**PRMT12 (Probable protein arginine N-methyltransferase 1.2) in Arabidopsis thaliana**

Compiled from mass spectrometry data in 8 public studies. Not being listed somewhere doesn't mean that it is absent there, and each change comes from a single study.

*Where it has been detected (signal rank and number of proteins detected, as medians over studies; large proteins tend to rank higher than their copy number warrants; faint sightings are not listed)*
- cell suspension culture	#2100 of 4800 (1 study)
- mature pollen	#1800 of 3700 (1 study)
- seedling	#3100 of 5800 (3 studies, 1100 to 4000)

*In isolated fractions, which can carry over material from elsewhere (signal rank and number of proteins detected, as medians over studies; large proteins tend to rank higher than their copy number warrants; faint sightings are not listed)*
- cell suspension culture, soluble fraction	#1200 of 6000 (1 study)

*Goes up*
- phosphate vs phosphate-starved — Arabidopsis thaliana suspension cell cultures — 3.3× (n=4)
- phosphite vs phosphate-starved — Arabidopsis thaliana suspension cell cultures — 1.9× (n=4)
- phosphate vs phosphite — Arabidopsis thaliana suspension cell cultures — 1.7× (n=4)

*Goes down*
- light-grown vs dark-grown — Arabidopsis thaliana cell suspension cultures — 2× (n=4)

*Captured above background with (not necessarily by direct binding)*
- CASP1-TurboID vs plasma membrane TurboID (SYP122) — streptavidin pull-downs from roots of Arabidopsis thaliana seedlings fed biotin — quantified only in CASP1-TurboID (n=3)